# NDUFV3 (NADH dehydrogenase [ubiquinone] flavoprotein 3, mitochondrial), Bos taurus [A0A3Q1LWN4]

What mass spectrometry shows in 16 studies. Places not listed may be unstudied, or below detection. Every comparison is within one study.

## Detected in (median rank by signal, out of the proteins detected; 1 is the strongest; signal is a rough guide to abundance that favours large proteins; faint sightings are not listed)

- granulosa cells; rank 640 of 4100 (1 study)
- testis; rank 700 of 4400 (1 study)
- MDBK cells (Bos taurus with Caprine alphaherpesvirus 1); rank 920 of 3100 (1 study)
- MDBK cells; rank 960 of 3100 (1 study)
- anterior pituitary; rank 1100 of 3800 (1 study)
- sperm; rank 750 of 1700 (3 studies, 570 to 780)
- corpus luteum; rank 880 of 1700 (1 study)
- blastocyst; rank 1000 of 2300 (1 study)
- milk somatic cells; rank 870 of 1500 (1 study)
- myoblasts; rank 1600 of 4800 (1 study)
- cumulus cells; rank 1100 of 2100 (1 study)
- kidney; rank 3500 of 5200 (1 study)

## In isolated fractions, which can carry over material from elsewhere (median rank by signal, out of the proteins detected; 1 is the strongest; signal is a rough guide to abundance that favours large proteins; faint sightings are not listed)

- liver, membranes; rank 300 of 1000 (1 study)
- rod outer segments, membranes; rank 710 of 2900 (1 study)
- heart, mitochondria; rank 960 of 3500 (1 study)

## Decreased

- pregnancy month >7 vs month 1-2, in corpus luteum of German Fleckvieh dairy cows: 2.5-fold (n=8)